RSRC1, Arginine and serine rich coiled-coil 1, Gallus gallus [A0A1D5PL94]

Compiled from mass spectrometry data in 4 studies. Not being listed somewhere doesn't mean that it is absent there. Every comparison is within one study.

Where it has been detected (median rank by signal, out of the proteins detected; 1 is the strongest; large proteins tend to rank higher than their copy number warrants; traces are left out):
- midbrain | rank 3800 of 5800 (1 study)

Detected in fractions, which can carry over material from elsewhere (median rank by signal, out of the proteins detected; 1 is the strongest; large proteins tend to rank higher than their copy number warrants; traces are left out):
- DT40 cells, chromatin | rank 1600 of 5700 (1 study)

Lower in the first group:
- chondrogenic micromass cultures from chicken embryonic limb bud chondroprogenitor cells; day 15 vs day 1 of chondrogenic culture: 2× (n=3)

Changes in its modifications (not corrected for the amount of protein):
- S32 phosphorylation (A0A1D5PL94): chicken embryos (blastoderm); 4 h incubation at 37.8 °C vs diapause: 1.5× lower (n=3)
- S59 phosphorylation (A0A1D5PL94): chicken embryos (blastoderm); diapause (cold storage at 16 °C for about a week) vs fresh: 1.3× lower (n=3)